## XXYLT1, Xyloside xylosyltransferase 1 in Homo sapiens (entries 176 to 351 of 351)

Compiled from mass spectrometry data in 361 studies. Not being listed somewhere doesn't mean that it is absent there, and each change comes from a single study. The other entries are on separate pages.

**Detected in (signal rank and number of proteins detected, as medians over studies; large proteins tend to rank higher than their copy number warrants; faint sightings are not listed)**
- LPS141 cells — no. 3900 of 6600 (1 study)
- MCF10A cells — no. 4100 of 7300 (4 studies, 3300 to 5700)
- NCI-H1975 cells — no. 4300 of 7900 (1 study)
- SKM-1 cells — no. 3700 of 6000 (1 study)
- MDA-MB-468 cells — no. 4000 of 6700 (3 studies, 3800 to 6700)
- induced neurons — no. 4200 of 7600 (3 studies, 3100 to 4800)
- Caco-2 cells — no. 4200 of 7400 (1 study)
- Caco-2 cells (Homo sapiens with Severe acute respiratory syndrome coronavirus 2) — no. 4200 of 7400 (1 study)
- KM12 cells — no. 4000 of 6700 (1 study)
- SUM159PT cells — no. 3900 of 6400 (2 studies, 3100 to 4800)
- brain organoids (Homo sapiens with Oropouche virus) — no. 3500 of 5200 (1 study)
- NB4 cells — no. 3800 of 6000 (1 study)
- AsPC-1 cells — no. 4000 of 6700 (1 study)
- skin fibroblasts — no. 4200 of 7300 (2 studies, 2500 to 6000)
- KURAMOCHI cells — no. 3500 of 5100 (1 study)
- A431 cells — no. 4500 of 8000 (2 studies, 4300 to 4600)
- organotypic epidermis — no. 4100 of 6700 (1 study)
- renal proximal tubular epithelial cells (Homo sapiens with BK polyomavirus) — no. 4300 of 7500 (1 study)
- KG-1a cells — no. 3900 of 6000 (1 study)
- prostate cancer cells — no. 4900 of 9600 (1 study)
- MV4-11 cells — no. 4500 of 8100 (2 studies)
- Kasumi-1 cells — no. 3900 of 5900 (1 study)
- LS180 cells — no. 5300 of 11000 (1 study)
- HL-60 cells — no. 3800 of 5700 (1 study)
- MFM223 and MDA-MB-231 cells — no. 4200 of 6900 (1 study)
- giant cell tumor of bone cells — no. 4300 of 7000 (1 study)
- HAP1 cells — no. 4300 of 7100 (9 studies, middle half 3200 to 4700)
- renal proximal tubular epithelial cells — no. 4400 of 7500 (1 study)
- SET-2 cells — no. 3900 of 5900 (1 study)
- DLD-1 cells — no. 4900 of 8900 (3 studies, 1600 to 5500)
- SU.86.86 cells — no. 4600 of 7900 (1 study)
- MM6 cells — no. 4000 of 5900 (1 study)
- Huh7 cells (Homo sapiens with SARS coronavirus) — no. 4200 of 6500 (1 study)
- urothelial cells — no. 4500 of 7500 (1 study)
- UT-7 cells — no. 4000 of 5900 (1 study)
- A375 cells — no. 4700 of 8000 (3 studies, 2600 to 5900)
- LX-2 cells — no. 4500 of 7300 (2 studies, 4300 to 4700)
- KYSE-270 cells — no. 4800 of 8300 (1 study)
- Ewing sarcoma cells — no. 4500 of 7300 (1 study)
- 22Rv1 cells — no. 4400 of 7000 (2 studies, 4100 to 4700)
- urothelial cells (Homo sapiens with BK polyomavirus) — no. 4600 of 7500 (1 study)
- MIA PaCa-2 cells — no. 4400 of 6900 (4 studies, 3900 to 5200)
- Merkel cell carcinoma xenograft tumor (Homo sapiens with Mus musculus) — no. 5500 of 11000 (1 study)
- OV81.2 cells — no. 4500 of 7200 (1 study)
- A549 cells (Homo sapiens with Influenza A virus) — no. 5000 of 8800 (2 studies, 5000 to 5100)
- U1 cells (Homo sapiens with Human immunodeficiency virus 1) — no. 4300 of 6400 (1 study)
- cancer cell lines — no. 4400 of 6600 (1 study)
- HEK293 Flp-In cells — no. 5000 of 8400 (1 study)
- K562 cells — no. 4500 of 6900 (5 studies, 4100 to 4800)
- retinal pigment epithelium — no. 4600 of 7100 (1 study)
- GAMG cells — no. 4700 of 7400 (1 study)
- A549 cells — no. 4900 of 7700 (6 studies, 4200 to 5400)
- cardiac organoids — no. 4500 of 6600 (1 study)
- SKOV3-IP1 cells — no. 4400 of 6300 (1 study)
- HaCaT cells — no. 5300 of 9000 (2 studies, 4800 to 5800)
- SNU-423 cells — no. 4500 of 6600 (1 study)
- MEL202 R625G-DEG cells — no. 5000 of 7900 (1 study)
- HT-29 cells — no. 5500 of 9400 (2 studies, 5400 to 5500)
- KM12C cells — no. 4600 of 6800 (1 study)
- IMR-90 cells — no. 5000 of 7500 (1 study)
- HCT116 cells — no. 5400 of 8800 (4 studies, 3800 to 6100)
- melanoma cells — no. 5000 of 7400 (1 study)
- skin organoid epidermis — no. 4900 of 7100 (1 study)
- SK-MEL-28 cells — no. 6100 of 11000 (1 study)
- NALM-6 cells — no. 5300 of 8100 (1 study)
- embryoid bodies — no. 5000 of 7200 (1 study)
- BLM cells — no. 5200 of 7700 (1 study)
- HMy2.C1R cells — no. 5200 of 7700 (1 study)
- BT-549 cells — no. 5100 of 7500 (1 study)
- head and neck squamous cell carcinoma tumor — no. 5700 of 9200 (1 study)
- ovarian tumor — no. 5100 of 7300 (1 study)
- kidney tubular epithelial cells — no. 5900 of 9200 (1 study)
- cultured cancer cells — no. 5600 of 8300 (1 study)
- mobilized peripheral blood CD34+ cells — no. 5700 of 8300 (1 study)
- lymphoma cell lines — no. 6300 of 9100 (1 study)

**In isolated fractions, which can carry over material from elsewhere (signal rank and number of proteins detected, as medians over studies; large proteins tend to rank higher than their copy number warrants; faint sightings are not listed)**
- PANC-1 cells, culture medium — no. 320 of 1200 (1 study)
- cerebrospinal fluid, extracellular vesicles — no. 330 of 1300 (1 study)
- cerebrospinal fluid, bead-enriched fraction — no. 360 of 1300 (1 study)
- NB-EBC1 cells, plasma membrane — no. 960 of 5000 (1 study)
- neuroblastoma xenograft, plasma membrane — no. 910 of 4400 (1 study)
- iPSC-derived astrocytes, culture medium — no. 890 of 3100 (1 study)
- NLF cells, plasma membrane — no. 1100 of 4300 (1 study)
- rhabdomyosarcoma cells, membranes — no. 1200 of 4500 (1 study)
- SK-N-BE(2)-C cells, plasma membrane — no. 1200 of 4900 (1 study)
- A549 cells, early endosomes (Homo sapiens with Influenza A virus) — no. 1700 of 7400 (1 study)
- NBL-S cells, plasma membrane — no. 1400 of 4800 (1 study)

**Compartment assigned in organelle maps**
- endoplasmic reticulum — Flp-In 293 cells, HEK293 cells, SGBS adipocytes, THP-1 cells, CFBE41o- cells, A549 cells

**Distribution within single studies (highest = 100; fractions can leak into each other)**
- soft tissue cancer cell lines 100, biliary tract cancer cell lines 91, endometrium cancer cell lines 78, ovary cancer cell lines 61, down to haematopoietic and lymphoid cancer cell lines 30
- CAL-51 cells 100, T47D cells 62, MDA-MB-157 cells 60, MCF7 cells 53, down to HCC38 cells 33
- BT-549 cells 100, SUM185PE cells 73, HCC1937 cells 71, MDA-MB-468 cells 65, down to HCC2157 cells 42
- hepatic stellate cells 100, liver sinusoidal endothelial cells 55, Kupffer cells 10
- PEER cells 100, RPMI-8402 cells 93, COG-LL-332h cells 88, HPB-ALL cells 81, down to COG-LL-355h cells 39
- COR-L24 cells 100, SU.86.86 cells 55, KYSE-270 cells 54, TT cells 16
- HEK293T cells 100, RPE1 cells 94, HCT116 cells 52, U2OS cells 23
- SNU-182 cells 100, Hep3B cells 96, PLC/PRF/5 cells 88, HepG2 cells 75, down to HLE cells 25
- SNU-182 cells 100, Hep3B cells 96, PLC/PRF/5 cells 88, HepG2 cells 75, down to HLE cells 26
- fractions of HEK293T cells: REEP5-positive ER membrane vesicles 100, microsomes 22, whole 10
- fractions of HEK293T cells: SEC61b-positive ER membrane vesicles 100, microsomes 24, whole 7
- fractions of MDA-MB-231 cells: motile vesicles 100, large extracellular vesicles 73, blebbisomes 38, small extracellular vesicles 9

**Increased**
- 22Rv1 prostate cancer cells vs benign RWPE-1 cells, both in MEM, in human 22Rv1 prostate cancer cells vs human RWPE-1 benign prostate epithelial cells: 1.6-fold (n=3)
- osteogenic induction for 14 days vs growth medium (day 0), mock control cells, in human ASC/TERT1 adipose-derived mesenchymal stem cells carrying an empty vector: 4.1-fold (n=3)
- EBV infection (2 days) vs uninfected, in primary B cells isolated from human peripheral blood and cultured: 2.2-fold (n=3)
- EBV infection (4 days) vs uninfected, in primary B cells isolated from human peripheral blood and cultured: 3.4-fold (n=3)
- EBV infection (7 days) vs uninfected, in primary B cells isolated from human peripheral blood and cultured: 3.2-fold (n=3)
- EBV infection (14 days) vs uninfected, in primary B cells isolated from human peripheral blood and cultured: 3-fold (n=3)
- EBV infection (28 days) vs uninfected, in primary B cells isolated from human peripheral blood and cultured: 3.3-fold (n=3)
- adipogenic differentiation (14 days) vs undifferentiated, in human bone marrow-derived mesenchymal stromal cells expanded in culture: 3.6-fold (n=5)
- development group (neonates and infants) vs children and adults, in brain microvessels isolated from post-mortem human cortex: 4.5-fold (n=10)
- day 25 vs day 0 of differentiation, in human cerebral organoids derived from stem cells: 1.5-fold (n=4)
- cortical organoids (IDMA medium) vs undifferentiated iPSCs, in 10-week cortical organoids differentiated from human induced pluripotent stem cells vs human induced pluripotent stem cells (UCLiOO017-A-1 line): 2.2-fold (n=3)
- cortical organoids (BrainPhys medium) vs undifferentiated iPSCs, in 10-week cortical organoids differentiated from human induced pluripotent stem cells vs human induced pluripotent stem cells (UCLiOO017-A-1 line): 1.9-fold (n=3)
- STM METTL3 inhibitor vs DMSO, in cultured human cells: 1.5-fold (n=4)
- embryoid bodies vs iPSCs, in embryoid bodies differentiated from human hi12 iPSCs vs human hi12 induced pluripotent stem cells: 1.7-fold (n=3)
- Inflachromene (5 days) vs untreated, in proliferative early-passage human IMR90 lung fibroblasts: 1.6-fold (n=3)
- day 6 vs day 0 of neuronal differentiation, in H9 human embryonic stem cells differentiating into induced neurons by NGN2 induction: 1.5-fold (n=2)
- day 8 vs day 0 of neuronal differentiation, in H9 human embryonic stem cells differentiating into induced neurons by NGN2 induction: 1.6-fold (n=2)
- day 10 vs day 0 of neuronal differentiation, in H9 human embryonic stem cells differentiating into induced neurons by NGN2 induction: 1.7-fold (n=2)
- day 12 vs day 0 of neuronal differentiation, in H9 human embryonic stem cells differentiating into induced neurons by NGN2 induction: 1.7-fold (n=2)
- ATG12 knockout vs wild type, in human H9 embryonic stem cell-derived induced neurons at day 20 of differentiation: 1.5-fold (n=4)
- iPSC 201B7 vs parental dermal fibroblasts, in human induced pluripotent stem cells 201B7 vs human dermal fibroblasts HDF1388 in culture: 4.3-fold (n=3)
- day 60 vs day 5 of maturation, cTnC D65A mutant, in human iPSC-derived cardiomyocytes: 1.9-fold (n=3)
- day 4 of differentiation vs day 0 iPSCs, in human Ff-I01 iPSCs differentiated into hepatocyte-like cells in 2D culture: 1.6-fold (n=2)
- day 7 of differentiation vs day 0 iPSCs, in human Ff-I01 iPSCs differentiated into hepatocyte-like cells in 2D culture: 2.6-fold (n=3)
- day 9 of differentiation vs day 0 iPSCs, in human Ff-I01 iPSCs differentiated into hepatocyte-like cells in 2D culture: 2.1-fold (n=3)
- day 11 of differentiation vs day 0 iPSCs, in human Ff-I01 iPSCs differentiated into hepatocyte-like cells in 2D culture: 1.8-fold (n=3)
- day 13 of differentiation vs day 0 iPSCs, in human Ff-I01 iPSCs differentiated into hepatocyte-like cells in 2D culture: 1.5-fold (n=3)
- PMA vs untreated, in SNORD98-inactivated cells, in human K562 cells with SNORD98 gene inactivated: 1.5-fold (n=4)
- day 34 vs day 22 of differentiation, in kidney organoids differentiated from human induced pluripotent stem cells: 2.1-fold (n=3)
- CL1-5 cell line vs CL1-0 cell line, in membrane proteins from human lung adenocarcinoma cell lines: 1.6-fold (n=3)
- squamous cell carcinoma vs adenocarcinoma, in early-stage non-small cell lung cancer tumours: 1.8-fold (n=32)
- large cell neuroendocrine carcinoma vs adenocarcinoma, in early-stage non-small cell lung cancer tumours: 1.4-fold (n=10)
- PC3 prostate cancer cells vs benign RWPE-1 cells, both in MEM, in human PC3 prostate cancer cells vs human RWPE-1 benign prostate epithelial cells: 2.2-fold (n=3)
- day 18 vs day 0 of neuronal induction, 3D culture, in human ReNcell neural stem cells differentiated into neurons: 1.5-fold (n=2)
- retinoic acid in 10% FBS for 6 days vs undifferentiated, in human SH-SY5Y neuroblastoma cells: 3.4-fold (n=3)
- differentiation for 10 days vs undifferentiated, wild type, in human SH-SY5Y neuroblastoma cells: 1.5-fold (n=3)
- 8 days vs 0 min of differentiation, in human pluripotent stem cells differentiating into cerebral organoids: 1.5-fold (n=4)
- 2% DMSO vs N2B27 medium without DMSO, in human naive pluripotent stem cells differentiated in 2D culture toward trophectoderm: 1.9-fold

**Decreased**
- prototypic OROV BeAn infection vs mock, in brain organoids derived from human induced pluripotent stem cells: 1.6-fold (n=3)
- STBD1 siRNA knockdown vs control siRNA, in human clear cell renal cell carcinoma (ccRCC) cell line cells: 1.9-fold (n=3)
- doxycycline-induced EWSR1-ERG knockdown vs untreated, in human CHLA-25 Ewing sarcoma cells with doxycycline-inducible EWSR1-ERG shRNA: 1.6-fold (n=3)
- orthochromatic stage vs polychromatophilic stage, in FACS-sorted erythroid cells from in vitro differentiation of human CD34+ hematopoietic stem and progenitor cells: 1.8-fold (n=4)
- 5 µM FRB56 vs untreated, in patient-derived GNS166 glioma stem cells cultured as adherent neural stem cell cultures: 1.7-fold (n=4)
- auxin-induced UPF1 depletion (24 h) vs DMSO, in human HCT116 cells with auxin-inducible degron-tagged UPF1: 1.6-fold (n=4)
- MRPS31 knockout vs wild type, in human HEK293 cells: 1.6-fold (n=4)
- induced hepatocytes vs iPSCs, both control, in induced hepatocytes differentiated from human iPSCs in culture vs human induced pluripotent stem cells: 2.9-fold (n=5)
- day 21 of differentiation vs day 0 iPSCs, in human Ff-I01 iPSCs differentiated into hepatocyte-like cells in 2D culture: 2.1-fold (n=3)
- chronic BRAF-inhibitor resistant vs parental, both DMSO-treated, in human K029A melanoma cells: 1.8-fold (n=3)
- STARD7 shRNA knockdown vs control shRNA, in human MCF7 breast cancer cells: 2.6-fold (n=3)
- M1 polarization (LPS + IFN-gamma) vs M2 polarization (IL-4 + IL-13), in in vitro polarized macrophages derived from blood monocytes of healthy donors: quantified only in M2 macrophages (n=3)
- day 10 vs day 1 of differentiation, with IGF1, in primary human myotubes differentiated in culture from skeletal muscle myoblasts in serum-free medium: 3.4-fold (n=4)
- 500 nM brequinar (7 days) vs DMSO, in human PaTu-8902 pancreatic cancer cells: 1.4-fold (n=3)
- 5 uM brequinar (7 days) vs DMSO, in human PaTu-8902 pancreatic cancer cells: 1.6-fold (n=3)
- 10 µM TBBPA vs DMSO (8 days), in in vitro differentiated human SGBS adipocytes: 1.6-fold (n=4)
- differentiated vs undifferentiated, wild type, in human SH-SY5Y neuroblastoma cells: 1.7-fold (n=3)
- 500 nM decitabine vs untreated, in human SKOV3-IP1 ovarian cancer cells: 2.6-fold (n=3)
- MZ1-resistant vs parental, in human SUM159 breast cancer cells: 1.6-fold (n=4)
- day 60 vs day 40, in intact dorsal forebrain-enriched telencephalic organoids grown from human H9 embryonic stem cells: 1.3-fold (n=3)
- TBXT-inhibiting DARPin D4 vs control DARPin E3_5, both with non-targeting sgRNA, in human UM-Chor1 chordoma cells expressing Cas9: 1.6-fold (n=3)

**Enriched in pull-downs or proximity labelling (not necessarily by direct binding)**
- K57A-Rlig1 pull-down vs bead control, unstressed cells, in pull-downs with recombinant K57A-Rlig1 from lysates of human HEK293 Rlig1-knockout cells vs pull-downs with beads alone from lysates of human HEK293 Rlig1-knockout cells: quantified only in K57A-Rlig1 (n=3)
- ZDHHC15(Y184G) vs wild-type ZDHHC15, both labelled with 20-cPr probe, in probe-labelled, click-enriched proteins from human HEK293T cells overexpressing ZDHHC15: quantified only in Y184G mutant (n=4)
- ZDHHC20(Y181G) vs wild-type ZDHHC20, both labelled with 18-Bz probe, in probe-labelled, click-enriched proteins from human HEK293T cells overexpressing ZDHHC20: 9.7-fold (n=4)
- GPER1-APEX2 proximity labelling vs APEX2-NES control, in streptavidin pull-downs of biotinylated proteins from human HEK293T cells transiently expressing APEX2 fusion proteins: 8.7-fold (n=3)
- GPER1-APEX2 with estradiol vs APEX2-NES control, in streptavidin pull-downs of biotinylated proteins from human HEK293T cells transiently expressing APEX2 fusion proteins: 10-fold (n=3)
- EMC1-myc (Bpa variants) pull-down vs empty vector control, in anti-myc pull-downs from human HEK293T cells: 5.6-fold (n=4)
- HA-FLAG-CCNF pull-down vs HA-FLAG-TBC1D7 pull-down, in anti-HA pull-downs from human SH-SY5Y cells stably expressing HA-FLAG-tagged proteins: quantified only in CCNF bait (n=3)

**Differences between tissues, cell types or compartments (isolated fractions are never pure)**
- late vs early endosomes, infected without amphotericin B, in Homo sapiens A549 cells: 1.5-fold lower (n=3)
- membrane/organelle fraction vs cytosol, resting cells, in Homo sapiens CD4+ T cells: 3.9-fold higher (n=3)
- extracellular vesicles vs input CSF, in Homo sapiens cerebrospinal fluid: 7.2-fold higher (n=2, technical repeats)
- immortalized HCMEC/D3 cells vs primary HBMVEC, in Homo sapiens: 3.3-fold lower (n=3)
- hepatic stellate cells vs hepatocytes, in Homo sapiens: quantified only in Stellate cells (n=3)
- HUVECs vs iPSCs, in Homo sapiens: 2.3-fold higher (n=3)
- KURAMOCHI vs NIHOVCAR3 cells, in Homo sapiens: 1.6-fold lower (n=6)
- MoVes vs small EVs, in extracellular vesicles from human MDA-MB-231 breast cancer cells: 11-fold higher (n=3)
- nucleus vs cytosol, in human neural stem cells: 1.6-fold higher (n=4)
- fibroblast-like synoviocytes vs mesenchymal stromal cells, in Homo sapiens: 2.6-fold lower (n=5)

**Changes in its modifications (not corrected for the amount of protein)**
- S88 phosphorylation (Q8NBI6): 10% serum (10 min) vs untreated, in human cardiac myocytes (HCM) in culture: 1.6-fold lower (n=4)